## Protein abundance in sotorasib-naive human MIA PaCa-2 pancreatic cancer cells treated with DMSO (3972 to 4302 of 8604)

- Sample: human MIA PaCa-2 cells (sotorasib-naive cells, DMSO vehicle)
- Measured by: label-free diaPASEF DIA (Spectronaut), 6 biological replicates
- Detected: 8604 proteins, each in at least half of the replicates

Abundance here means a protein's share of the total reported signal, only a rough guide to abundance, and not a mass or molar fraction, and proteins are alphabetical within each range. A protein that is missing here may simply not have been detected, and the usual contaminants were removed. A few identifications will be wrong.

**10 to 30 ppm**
- A0A087WZ62, Mannosyltransferase
- ABHD5, 1-acylglycerol-3-phosphate O-acyltransferase ABHD5
- ABI2, Abl interactor 2
- ACAD10, Acyl-CoA dehydrogenase family member 10
- ACAD8, Isobutyryl-CoA dehydrogenase, mitochondrial
- ACSF2, Medium-chain acyl-CoA ligase ACSF2, mitochondrial
- ACYP1, Acylphosphatase-1
- ADAM9, Disintegrin and metalloproteinase domain-containing protein 9
- AFG2A, ATPase family gene 2 protein homolog A
- AGAP1, ArfGAP with GTPase domain, ankyrin repeat and PH domain 1
- AGL, Glycogen debranching enzyme
- AGO1, Protein argonaute-1
- AKT1, RAC-alpha serine/threonine-protein kinase
- ALG10/ALG10B, Dol-P-Glc:Glc(2)Man(9)GlcNAc(2)-PP-Dol alpha-1,2-glucosyltransferase
- ALKBH8, tRNA (carboxymethyluridine(34)-5-O)-methyltransferase ALKBH8
- AMACR, Alpha-methylacyl-CoA racemase
- ANAPC2, Anaphase-promoting complex subunit 2
- ANAPC4, Anaphase-promoting complex subunit 4
- ANXA13, Annexin A13
- ARAF, Serine/threonine-protein kinase A-Raf
- ARHGAP11A, Rho GTPase-activating protein 11A
- ARRB1, Beta-arrestin-1
- ASCC2, Activating signal cointegrator 1 complex subunit 2
- ATG4B, Cysteine protease ATG4B
- ATG7, Ubiquitin-like modifier-activating enzyme ATG7
- ATP6V1D, V-type proton ATPase subunit D
- BAG3, BAG family molecular chaperone regulator 3
- BCL7C, B-cell CLL/lymphoma 7 protein family member C
- BICD1, Protein bicaudal D homolog 1
- BPHL, Serine hydrolase BPHL
- C8orf33, UPF0488 protein C8orf33
- CAB39L, Calcium-binding protein 39-like
- CASK, Calcium/calmodulin dependent serine protein kinase
- CBL, E3 ubiquitin-protein ligase CBL
- CBX8, Chromobox protein homolog 8
- CCNQ, Cyclin-Q
- CD59, CD59 glycoprotein
- CDC42BPB, non-specific serine/threonine protein kinase
- CDCA5, Sororin
- CDK16, Cyclin-dependent kinase 16
- CDK4, Cyclin-dependent kinase 4
- CDS2, Phosphatidate cytidylyltransferase 2
- CDYL, Chromodomain Y-like protein
- CENATAC, Centrosomal AT-AC splicing factor
- CENPM, Centromere protein M
- CENPX, Centromere protein X
- CERS6, Ceramide synthase 6
- CES2, Cocaine esterase
- CFAP298, Cilia- and flagella-associated protein 298
- CFDP1, Craniofacial development protein 1
- CHD1L, Chromodomain-helicase-DNA-binding protein 1-like
- CHPT1, Cholinephosphotransferase 1
- CKMT2, Creatine kinase S-type, mitochondrial
- CMIP, C-Maf-inducing protein
- CNOT11, CCR4-NOT transcription complex subunit 11
- COG8, Conserved oligomeric Golgi complex subunit 8
- COX11, Cytochrome c oxidase assembly protein COX11, mitochondrial
- COX19, Cytochrome c oxidase assembly protein COX19
- CRYBG3, Very large A-kinase anchor protein
- CTCF, Transcriptional repressor CTCF
- CWC25, Pre-mRNA-splicing factor CWC25 homolog
- CYBRD1, Plasma membrane ascorbate-dependent reductase CYBRD1
- D2HGDH, D-2-hydroxyglutarate dehydrogenase, mitochondrial
- DDB2, DNA damage-binding protein 2
- DDC, Aromatic-L-amino-acid decarboxylase
- DENND4C, DENN domain-containing protein 4C
- DERL2, Derlin-2
- DIS3L2, DIS3-like exonuclease 2
- DMAC2, Distal membrane-arm assembly complex protein 2
- DMAC2L, ATP synthase subunit s, mitochondrial
- DNAJC10, DnaJ homolog subfamily C member 10
- DNASE2, Deoxyribonuclease-2-alpha
- DNM3, Dynamin-3
- DOLPP1, Dolichyldiphosphatase 1
- DPY30, Protein dpy-30 homolog
- DUSP11, RNA/RNP complex-1-interacting phosphatase
- DUSP12, Dual specificity protein phosphatase 12
- EFR3A, Protein EFR3 homolog A
- EHBP1L1, EH domain-binding protein 1-like protein 1
- EMSY, BRCA2-interacting transcriptional repressor EMSY
- ENG, Endoglin
- ENSA, Alpha-endosulfine
- EPHB4, Ephrin type-B receptor 4
- ERLEC1, Endoplasmic reticulum lectin 1
- ETFDH, Electron transfer flavoprotein-ubiquinone oxidoreductase, mitochondrial
- EXD2, Exonuclease 3'-5' domain-containing protein 2
- FAM3C, Protein FAM3C
- FAM91A1, Protein FAM91A1
- FANCI, Fanconi anemia group I protein
- FANCL, FA complementation group L
- FARS2, Phenylalanine--tRNA ligase, mitochondrial
- FASTKD1, FAST kinase domain-containing protein 1, mitochondrial
- FBXO33, F-box only protein 33
- FPGS, Folylpolyglutamate synthase, mitochondrial
- FTH1, Ferritin heavy chain
- GABPA, GA-binding protein alpha chain
- GADD45GIP1, Large ribosomal subunit protein mL64
- GCLC, Glutamate--cysteine ligase catalytic subunit
- GCSH, Glycine cleavage system H protein, mitochondrial
- GID8, Glucose-induced degradation protein 8 homolog
- GJC1, Gap junction gamma-1 protein
- GLRX2, Glutaredoxin-2, mitochondrial
- GMPPB, Mannose-1-phosphate guanylyltransferase catalytic subunit beta
- GPR89A/GPR89B, Golgi pH regulator A
- GSK3B, Glycogen synthase kinase-3 beta
- GSPT2, Eukaryotic peptide chain release factor GTP-binding subunit ERF3B
- GTF2E2, Transcription initiation factor IIE subunit beta
- GTF2H1, General transcription factor IIH subunit 1
- H0YIV9, Glutamyl-tRNA(Gln) amidotransferase subunit C, mitochondrial
- HDHD3, Haloacid dehalogenase-like hydrolase domain-containing protein 3
- HECTD3, E3 ubiquitin-protein ligase HECTD3
- HEXIM2, Protein HEXIM2
- HIKESHI, Protein Hikeshi
- HMG20A, High mobility group protein 20A
- HMOX1, Heme oxygenase 1
- HOMER3, Homer protein homolog 3
- HPF1, Histone PARylation factor 1
- HSF1, Heat shock factor protein 1
- I3NI02, Golgi SNAP receptor complex member 2
- IMMP2L, Mitochondrial inner membrane protease subunit 2
- INTS2, Integrator complex subunit 2
- ISG20L2, Interferon-stimulated 20 kDa exonuclease-like 2
- ISOC2, Isochorismatase domain-containing protein 2
- ISYNA1, Inositol-3-phosphate synthase 1
- ITPRIP, Inositol 1,4,5-trisphosphate receptor-interacting protein
- KANK4, KN motif and ankyrin repeat domain-containing protein 4
- KAT2A, Histone acetyltransferase KAT2A
- KCT2, Keratinocyte-associated transmembrane protein 2
- KDM5A, Lysine-specific demethylase 5A
- KIN, DNA/RNA-binding protein KIN17
- KMT2A, Histone-lysine N-methyltransferase 2A
- LENG8, Leukocyte receptor cluster member 8
- LIAS, Lipoyl synthase, mitochondrial
- LLGL1, Lethal(2) giant larvae protein homolog 1
- LPXN, Leupaxin
- LRP10, Low-density lipoprotein receptor-related protein 10
- LRRC24, Leucine-rich repeat-containing protein 24
- LRRC57, Leucine-rich repeat-containing protein 57
- LSM14A, Protein LSM14 homolog A
- MAD2L2, Mitotic spindle assembly checkpoint protein MAD2B
- MAFG, Transcription factor MafG
- MAGED2, Melanoma-associated antigen D2
- MANF, Mesencephalic astrocyte-derived neurotrophic factor
- MAOA, Amine oxidase [flavin-containing] A
- MAP3K20, Mitogen-activated protein kinase kinase kinase 20
- MARK3, MAP/microtubule affinity-regulating kinase 3
- MCF2L, Guanine nucleotide exchange factor DBS
- MCL1, Induced myeloid leukemia cell differentiation protein Mcl-1
- MECP2, Methyl-CpG-binding protein 2
- MED13L, Mediator of RNA polymerase II transcription subunit 13-like
- MED22, Mediator of RNA polymerase II transcription subunit 22
- METTL16, RNA N(6)-adenosine-methyltransferase METTL16
- METTL5, Methyltransferase 5, N6-adenosine
- MFSD5, Molybdate-anion transporter
- MICAL3, [F-actin]-monooxygenase MICAL3
- MLH1, DNA mismatch repair protein Mlh1
- MMP24OS, Protein MMP24OS
- MOV10, Helicase MOV-10
- MPI, Mannose-6-phosphate isomerase
- MRFAP1, MORF4 family-associated protein 1
- MRM1, rRNA methyltransferase 1, mitochondrial
- MRPL33, Large ribosomal subunit protein bL33m
- MRPL35, Large ribosomal subunit protein bL35m
- MRPL57, Large ribosomal subunit protein mL63
- MRPS33, Small ribosomal subunit protein mS33
- MSANTD7, Myb/SANT-like DNA-binding domain-containing protein 7
- MSRA, Mitochondrial peptide methionine sulfoxide reductase
- MT-CO3, Cytochrome c oxidase subunit 3
- MT-ND1, NADH-ubiquinone oxidoreductase chain 1
- MTERF4, Transcription termination factor 4, mitochondrial
- MTFMT, Methionyl-tRNA formyltransferase, mitochondrial
- MTMR6, Phosphatidylinositol-3,5-bisphosphate 3-phosphatase MTMR6
- MTR, Methionine synthase
- MTRR, Methionine synthase reductase
- MUL1, Mitochondrial ubiquitin ligase activator of NFKB 1
- NAF1, H/ACA ribonucleoprotein complex non-core subunit NAF1
- NCAPD3, Condensin-2 complex subunit D3
- NCOR1, Nuclear receptor corepressor 1
- NDFIP1, NEDD4 family-interacting protein 1
- NDUFA3, NADH dehydrogenase [ubiquinone] 1 alpha subcomplex subunit 3
- NDUFAF1, Complex I intermediate-associated protein 30, mitochondrial
- NDUFAF5, Arginine-hydroxylase NDUFAF5, mitochondrial
- NECAP1, Adaptin ear-binding coat-associated protein 1
- NEK7, Serine/threonine-protein kinase Nek7
- NFATC2IP, NFATC2-interacting protein
- NFYA, Nuclear transcription factor Y subunit alpha
- NMES1, Normal mucosa of esophagus-specific gene 1 protein
- NMNAT1, Nicotinamide/nicotinic acid mononucleotide adenylyltransferase 1
- NMRAL1, NmrA-like family domain-containing protein 1
- NOL12, Nucleolar protein 12
- NOS1AP, Carboxyl-terminal PDZ ligand of neuronal nitric oxide synthase protein
- NOXO1, NADPH oxidase organizer 1
- NR2F6, Nuclear receptor subfamily 2 group F member 6
- NSMCE3, Non-structural maintenance of chromosomes element 3 homolog
- NUDT9, ADP-ribose pyrophosphatase, mitochondrial
- OCIAD2, OCIA domain-containing protein 2
- ORC6, Origin recognition complex subunit 6
- OSBPL11, Oxysterol-binding protein-related protein 11
- OXSM, 3-oxoacyl-[acyl-carrier-protein] synthase, mitochondrial
- PACC1, Proton-activated chloride channel
- PAPSS2, Bifunctional 3'-phosphoadenosine 5'-phosphosulfate synthase 2
- PARP2, Poly [ADP-ribose] polymerase 2
- PCM1, Pericentriolar material 1
- PDP1, [Pyruvate dehydrogenase [acetyl-transferring]]-phosphatase 1, mitochondrial
- PDXDC1, Pyridoxal-dependent decarboxylase domain-containing protein 1
- PEX13, Peroxisomal membrane protein PEX13
- PEX5, Peroxisomal targeting signal 1 receptor
- PHC3, Polyhomeotic-like protein 3
- PHF10, PHD finger protein 10
- PHKG2, Phosphorylase b kinase gamma catalytic chain, liver/testis isoform
- PHRF1, PHD and RING finger domain-containing protein 1
- PIH1D1, PIH1 domain-containing protein 1
- PITHD1, PITH domain-containing protein 1
- PKP2, Plakophilin-2
- PKP4, Plakophilin-4
- PLCH1, 1-phosphatidylinositol 4,5-bisphosphate phosphodiesterase eta-1
- PLEKHG3, Pleckstrin homology and RhoGEF domain containing G3
- POLG2, DNA polymerase subunit gamma-2
- POLR3C, DNA-directed RNA polymerase III subunit RPC3
- POP4, Ribonuclease P protein subunit p29
- POP7, Ribonuclease P protein subunit p20
- PPFIA1, Liprin-alpha-1
- PPOX, Protoporphyrinogen oxidase
- PPP3CA, Protein phosphatase 3 catalytic subunit alpha
- PPP4R2, Serine/threonine-protein phosphatase 4 regulatory subunit 2
- PSEN1, Presenilin-1
- PTRHD1, Putative peptidyl-tRNA hydrolase PTRHD1
- PYURF, Protein preY, mitochondrial
- QSER1, Glutamine and serine rich 1
- RBM5, RNA-binding protein 5
- RBMX2, RNA-binding motif protein, X-linked 2
- RCE1, CAAX prenyl protease 2
- RCOR3, REST corepressor 3
- REL, Proto-oncogene c-Rel
- RETREG2, Reticulophagy regulator 2
- RIOK1, Serine/threonine-protein kinase RIO1
- RIOK2, Serine/threonine-protein kinase RIO2
- RIPK1, Receptor-interacting serine/threonine-protein kinase 1
- RIPOR1, Rho family-interacting cell polarization regulator 1
- RNF123, E3 ubiquitin-protein ligase RNF123
- RNF126, E3 ubiquitin-protein ligase RNF126
- RPAIN, RPA-interacting protein
- RPL26L1, Ribosomal protein uL24-like
- RPS6KB1, Ribosomal protein S6 kinase beta-1
- RPTOR, Regulatory-associated protein of mTOR
- RRAGC, Ras-related GTP-binding protein C
- RRAS, Ras-related protein R-Ras
- RRM2B, Ribonucleoside-diphosphate reductase subunit M2 B
- RSRC2, Arginine/serine-rich coiled-coil protein 2
- RUSF1, RUS family member 1
- SAAL1, Protein SAAL1
- SCIN, Scinderin
- SEC61A2, Protein transport protein Sec61 subunit alpha isoform 2
- SEPTIN8, Septin-8
- SETD1A, Histone-lysine N-methyltransferase SETD1A
- SLC25A16, Solute carrier family 25 member 16
- SLC2A3/SLC2A14, Solute carrier family 2, facilitated glucose transporter member 3
- SLC35E1, Solute carrier family 35 member E1
- SMAP2, Stromal membrane-associated protein 2
- SMG8, Nonsense-mediated mRNA decay factor SMG8
- SMG9, Nonsense-mediated mRNA decay factor SMG9
- SMURF1, E3 ubiquitin-protein ligase SMURF1
- SNX11, Sorting nexin-11
- SORBS3, Vinexin
- SPATA20, Spermatogenesis-associated protein 20
- SPECC1L, Cytospin-A
- SPG21, Maspardin
- SRD5A3, Polyprenal reductase
- STARD7, StAR-related lipid transfer protein 7, mitochondrial
- STK25, Serine/threonine-protein kinase 25
- STK3, Serine/threonine-protein kinase 3
- STX16, Syntaxin-16
- STX6, Syntaxin-6
- SYNE1, Nesprin-1
- SYNE2, Nesprin-2
- SYS1, Protein SYS1 homolog
- SYVN1, E3 ubiquitin-protein ligase synoviolin
- SZRD1, SUZ RNA-binding domain-containing
- TAF2, Transcription initiation factor TFIID subunit 2
- TAP1, Antigen peptide transporter 1
- TBC1D10B, TBC1 domain family member 10B
- TBC1D9B, TBC1 domain family member 9B
- TCF25, Ribosome quality control complex subunit TCF25
- TENT4B, Terminal nucleotidyltransferase 4B
- THEM4, Acyl-coenzyme A thioesterase THEM4
- TIMM8A, Mitochondrial import inner membrane translocase subunit Tim8 A
- TLCD3A, TLC domain-containing protein 3A
- TMEM160, Transmembrane protein 160
- TMEM161A, Transmembrane protein 161A
- TMEM223, Transmembrane protein 223
- TMEM230, Transmembrane protein 230
- TMEM231, Transmembrane protein 231
- TMEM38B, Trimeric intracellular cation channel type B
- TNFRSF10A, Tumor necrosis factor receptor superfamily member 10A
- TOLLIP, Toll-interacting protein
- TOP3A, DNA topoisomerase 3-alpha
- TPD52L1, Tumor protein D53
- TRAPPC1, Trafficking protein particle complex subunit 1
- TRIM32, E3 ubiquitin-protein ligase TRIM32
- TRIM56, E3 ubiquitin-protein ligase TRIM56
- TRIO, Triple functional domain protein
- TRMT5, tRNA (guanine(37)-N(1))-methyltransferase
- TRMU, Mitochondrial tRNA-specific 2-thiouridylase 1
- TTI2, TELO2-interacting protein 2
- TTK, Dual specificity protein kinase TTK
- UBAC2, Ubiquitin-associated domain-containing protein 2
- UBL4A, Ubiquitin-like protein 4A
- UBR2, E3 ubiquitin-protein ligase UBR2
- UFSP2, Ufm1-specific protease 2
- UQCC1, Ubiquinol-cytochrome c reductase complex assembly factor 1
- UQCRB, Cytochrome b-c1 complex subunit 7
- USP19, Ubiquitin carboxyl-terminal hydrolase 19
- VANGL1, Vang-like protein 1
- VCPIP1, Deubiquitinating protein VCPIP1
- VPS18, Vacuolar protein sorting-associated protein 18 homolog
- VPS33B, Vacuolar protein sorting-associated protein 33B
- VPS52, Vacuolar protein sorting-associated protein 52 homolog
- WDFY1, WD repeat and FYVE domain-containing protein 1
- WDR11, WD repeat-containing protein 11
- WDR44, WD repeat-containing protein 44
- WFS1, Wolframin
- WRAP53, Telomerase Cajal body protein 1
- XRN1, 5'-3' exoribonuclease 1
- YEATS2, YEATS domain-containing protein 2
- YIPF3, Protein YIPF3
- ZC3HAV1L, Zinc finger CCCH-type antiviral protein 1-like
- ZMYM2, Zinc finger MYM-type protein 2
- ZMYM4, Zinc finger MYM-type protein 4
- ZNF148, Zinc finger protein 148
- ZNF432, Zinc finger protein 432
- ZNF574, Zinc finger protein 574